Dmel\CG7519 Uncharacterized protein, isoform B, Drosophila melanogaster [M9PGB6]

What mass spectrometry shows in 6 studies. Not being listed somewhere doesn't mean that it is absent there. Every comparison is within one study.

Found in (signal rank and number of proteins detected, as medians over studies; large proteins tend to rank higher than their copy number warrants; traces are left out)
  S2 cells [rank 850 of 1400 (1 study)]
  S2 cells (Drosophila melanogaster with Cricket paralysis virus) [rank 900 of 1400 (1 study)]
  prepupa [rank 2900 of 6900 (1 study)]
  larva [rank 2500 of 5100 (2 studies, 1800 to 3200)]
  testis [rank 3600 of 5700 (1 study)]

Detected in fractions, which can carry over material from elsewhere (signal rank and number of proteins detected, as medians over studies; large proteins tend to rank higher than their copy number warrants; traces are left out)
  L2-4 cells, cytoplasm [rank 380 of 3300 (1 study)]
  L2-4 cells, membranes [rank 550 of 3900 (1 study)]
  L2-4 cells, soluble nuclear extract [rank 540 of 3800 (1 study)]
  L2-4 cells, final pellet [rank 610 of 3300 (1 study)]
  L2-4 cells, chromatin [rank 940 of 3400 (1 study)]

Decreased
  P. entomophila infection (6 h) vs uninfected — dissected guts of adult male Drosophila melanogaster — 1.7x (n=5)